**C9ORF72 frontotemporal dementia versus control: synaptosome proteins from human postmortem frontal cortex**

Synaptosomes were enriched from postmortem frontal cortex of people who had frontotemporal dementia caused by a hexanucleotide repeat expansion in C9ORF72 and from control donors. This expansion is the most common genetic cause of both frontotemporal dementia and ALS. The disease involves synaptic dysfunction and TDP-43 pathology in affected cortex.

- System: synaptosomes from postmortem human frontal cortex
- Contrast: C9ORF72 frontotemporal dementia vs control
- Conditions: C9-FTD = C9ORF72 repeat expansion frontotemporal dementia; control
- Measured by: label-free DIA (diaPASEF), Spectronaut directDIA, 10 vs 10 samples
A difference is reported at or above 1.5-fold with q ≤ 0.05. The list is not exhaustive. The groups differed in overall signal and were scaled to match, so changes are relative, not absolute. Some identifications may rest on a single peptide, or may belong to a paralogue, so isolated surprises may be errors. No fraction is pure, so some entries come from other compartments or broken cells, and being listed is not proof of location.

Of 8437 proteins tested, 37 were higher and 8 lower in “C9-FTD” than in “control”.

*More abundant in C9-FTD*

| Gene | Protein id | Protein | Fold | Consistent replicates |
| --- | --- | --- | --- | --- |
| CAPS | Q13938 | Calcyphosin | 4.8x | 10/10 |
| GFAP | P14136 | Glial fibrillary acidic protein | 3.2x | 10/10 |
| ANXA1 | P04083 | Annexin A1 | 3x | 10/10 |
| S100A6 | P06703 | Protein S100-A6 | 2.8x | 10/10 |
| SST | P61278 | Somatostatin | 2.8x | 10/10 |
| PHYHD1 | Q5SRE7 | Phytanoyl-CoA dioxygenase domain-containing protein 1 | 2.8x | 10/10 |
| ICAM1 | P05362 | Intercellular adhesion molecule 1 | 2.7x | 10/10 |
| CHGA | P10645 | Chromogranin-A | 2.4x | 10/10 |
| PLP2 | Q04941 | Proteolipid protein 2 | 2.3x | 10/10 |
| TSPAN18 | Q96SJ8 | Tetraspanin-18 | 2.3x | 10/10 |
| MLC1 | Q15049 | Membrane protein MLC1 | 2.1x | 9/10 |
| GNG12 | Q9UBI6 | Guanine nucleotide-binding protein G(I)/G(S)/G(O) subunit gamma-12 | 2.1x | 10/10 |
| SDC2 | P34741 | Syndecan-2 | 2.1x | 9/10 |
| GMPR | P36959 | GMP reductase 1 | 2x | 9/9 |
| GRAMD2B | Q96HH9 | GRAM domain-containing protein 2B | 1.9x | 10/10 |
| SLC17A8 | Q8NDX2 | Vesicular glutamate transporter 3 | 1.9x | 10/10 |
| MDGA1 | Q8NFP4 | MAM domain-containing glycosylphosphatidylinositol anchor protein 1 | 1.9x | 10/10 |
| GJA1 | P17302 | Gap junction alpha-1 protein | 1.9x | 9/10 |
| PHPT1 | Q9NRX4 | 14 kDa phosphohistidine phosphatase | 1.9x | 10/10 |
| PRDX6 | P30041 | Peroxiredoxin-6 | 1.9x | 10/10 |
| CAPG | P40121 | Macrophage-capping protein | 1.8x | 10/10 |
| SIPA1 | Q96FS4 | Signal-induced proliferation-associated protein 1 | 1.8x | 10/10 |
| SSPN | Q14714 | Sarcospan | 1.8x | 10/10 |
| VANGL2 | Q9ULK5 | Vang-like protein 2 | 1.8x | 10/10 |
| MAOB | P27338 | Amine oxidase [flavin-containing] B | 1.8x | 9/10 |
| KIT | P10721 | Mast/stem cell growth factor receptor Kit | 1.8x | 10/10 |
| NHERF1 | O14745 | Na(+)/H(+) exchange regulatory cofactor NHE-RF1 | 1.8x | 10/10 |
| UBTD1 | Q9HAC8 | Ubiquitin domain-containing protein 1 | 1.7x | 10/10 |
| DDAH2 | O95865 | Putative hydrolase DDAH2 | 1.7x | 10/10 |
| SYNM | O15061 | Synemin | 1.7x | 10/10 |
| BBOX1 | O75936 | Gamma-butyrobetaine dioxygenase | 1.7x | 10/10 |
| FLNA | P21333 | Filamin-A | 1.6x | 10/10 |
| ANXA5 | P08758 | Annexin A5 | 1.6x | 10/10 |
| CPNE6 | O95741 | Copine-6 | 1.6x | 10/10 |
| PLD2 | O14939 | Phospholipase D2 | 1.6x | 10/10 |
| EFNB1 | P98172 | Ephrin-B1 | 1.5x | 10/10 |
| AK1 | P00568 | Adenylate kinase isoenzyme 1 | 1.5x | 10/10 |

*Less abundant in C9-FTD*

| Gene | Accession | Protein | Fold | Consistent replicates |
| --- | --- | --- | --- | --- |
| CACNG8 | Q8WXS5 | Voltage-dependent calcium channel gamma-8 subunit | 2.3x | 10/10 |
| GFRA2 | O00451 | GDNF family receptor alpha-2 | 2x | 9/10 |
| OLFM3 | Q96PB7 | Noelin-3 | 2x | 10/10 |
| TFRC | P02786 | Transferrin receptor protein 1 | 2x | 10/10 |
| LGI3 | Q8N145 | Leucine-rich repeat LGI family member 3 | 1.8x | 10/10 |
| PDK3 | Q15120 | [Pyruvate dehydrogenase (acetyl-transferring)] kinase isozyme 3, mitochondrial | 1.6x | 10/10 |
| KCNH1 | O95259 | Voltage-gated delayed rectifier potassium channel KCNH1 | 1.5x | 10/10 |
| PTK2B | Q14289 | Protein-tyrosine kinase 2-beta | 1.5x | 10/10 |

Many of the proteins that rise are astrocyte or reactive-glia markers, including GFAP, MLC1, connexin-43 (GJA1) and MAOB, together with annexin A1, S100A6 and ICAM1. This points to gliosis in the diseased cortex, and because crude synaptosome preparations carry glial membranes, part of the change reflects altered cell composition rather than changes inside synapses. Among the decreases is the AMPA receptor auxiliary subunit CACNG8.